## ACP2 (Uncharacterized protein), Gallus gallus

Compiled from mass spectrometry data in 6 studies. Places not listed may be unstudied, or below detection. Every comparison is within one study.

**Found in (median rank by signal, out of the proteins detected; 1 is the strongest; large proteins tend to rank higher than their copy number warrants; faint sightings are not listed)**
• liver [rank 2000 of 5300 (1 study)]
• brain [rank 2200 of 6300 (1 study)]
• chondrogenic micromass culture [rank 3500 of 5900 (1 study)]
• DT40 cells [rank 3700 of 6100 (1 study)]
• midbrain [rank 3900 of 5800 (1 study)]

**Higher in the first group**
• day 15 vs day 1 of chondrogenic culture — chondrogenic micromass cultures from chicken embryonic limb bud chondroprogenitor cells — 3.5× (n=3)
• day 6 vs day 1 of chondrogenic culture — chondrogenic micromass cultures from chicken embryonic limb bud chondroprogenitor cells — 2.6× (n=3)

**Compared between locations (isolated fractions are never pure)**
• migrasomes (collagen) vs cell body — Gallus gallus embryo cells — 2.2× higher (n=3)
• migrasomes (trypsin) vs cell body — Gallus gallus embryo cells — 2.1× higher (n=2)